Title: Phospholipids in gemcitabine-resistant versus parental human MiaPaCa2 pancreatic cancer cells

Gemcitabine is a nucleoside analogue that blocks DNA synthesis and is a mainstay of chemotherapy for pancreatic ductal adenocarcinoma. Resistant MiaPaCa2 cells were derived by exposing the parental line to escalating gemcitabine doses for about 12 weeks. They were compared with the parental cells by negative-mode reversed-phase LC-MS lipidomics, normalized to cellular protein.

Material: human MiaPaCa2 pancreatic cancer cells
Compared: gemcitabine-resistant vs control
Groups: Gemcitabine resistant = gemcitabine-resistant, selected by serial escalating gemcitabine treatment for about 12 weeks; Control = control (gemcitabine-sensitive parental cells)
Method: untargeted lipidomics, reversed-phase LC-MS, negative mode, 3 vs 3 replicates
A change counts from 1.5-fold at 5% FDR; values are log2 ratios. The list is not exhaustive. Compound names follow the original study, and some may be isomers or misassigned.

Of 188 compounds compared, 3 were higher and 40 lower in “Gemcitabine resistant” than in “Control”.

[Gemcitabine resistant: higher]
Metabolite	Log2 ratio	Same direction in
PE O-18:0_22:4	+1.6	3/3
CL 18:1_18:1_18:1_18:1	+0.9	3/3
PC 18:1_22:2	+0.7	3/3

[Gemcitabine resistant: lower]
Molecule	Log2 ratio	Same direction in
PS 16:0_16:1	-1.5	3/3
PE 16:1_16:1	-1.4	3/3
PE 14:0_16:1	-1.4	3/3
CL 16:1_16:1_16:1_18:1	-1.3	3/3
PC O-16:0_20:5	-1.3	3/3
PC 14:0_14:0	-1.2	3/3
PC O-16:0_16:1	-1.2	3/3
PE 16:0_16:1	-1.2	3/3
PE O-16:1_16:1	-1.2	3/3
PC O-24:1_18:1	-1.2	3/3
PE O-24:1_20:4	-1.1	3/3
PC O-22:1_18:1	-1.1	3/3
PE 16:1_20:4	-1.0	3/3
PC 14:0_16:1	-1.0	3/3
PE O-16:0_16:1	-1.0	3/3
PE 16:0_20:4	-1.0	3/3
PE 16:1_18:2	-0.9	3/3
PS 16:1_18:1	-0.9	3/3
PE O-16:1_20:5	-0.9	3/3
PE O-16:1_18:2	-0.9	3/3
PC O-16:2_18:0	-0.9	3/3
PC O-16:1_14:0	-0.8	3/3
PC O-24:1_16:0	-0.8	3/3
PS 16:0_18:1	-0.8	3/3
PE O-16:0_20:5	-0.8	3/3
PC O-16:1_16:1	-0.8	3/3
PC O-22:0_16:0	-0.8	3/3
PE 18:0_20:3	-0.8	3/3
PC O-16:0_14:0	-0.7	3/3
PE 16:1_18:1	-0.7	3/3
PC 18:1_28:1	-0.7	3/3
PC O-18:2_18:1	-0.7	3/3
PC 15:0_16:1	-0.7	3/3
PE 24:1_20:4	-0.7	3/3
PE 16:0_18:1	-0.7	3/3
CL 16:1_16:1_18:1_18:1	-0.6	3/3
CL 16:1_18:1_16:1_18:2	-0.6	3/3
PS 18:0_20:3	-0.6	3/3
PC O-16:1_18:1	-0.6	3/3
PE O-22:1_20:4	-0.6	3/3

Most changes are decreases, and many of the lower species carry short saturated or monounsaturated chains such as 14:0 and 16:1, for example PE 16:1_16:1, PE 14:0_16:1 and PC 14:0_14:0. Several ether-linked PC and PE species also fall, whereas PE O-18:0_22:4 rises about threefold. The resistant cells are a population selected over months from one parental line, so some differences may reflect drift during selection rather than resistance itself.